**Drosophila melanogaster Ask1 (Apoptotic signal-regulating kinase 1, isoform C)**

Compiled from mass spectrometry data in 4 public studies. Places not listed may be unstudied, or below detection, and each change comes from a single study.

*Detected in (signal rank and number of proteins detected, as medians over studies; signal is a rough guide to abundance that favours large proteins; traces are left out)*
- whole body [rank 2400 of 4300 (2 studies, 780 to 4100)]
- larva [rank 3000 of 5000 (1 study)]
- prepupa [rank 3600 of 6900 (1 study)]
- testis [rank 3500 of 5700 (1 study)]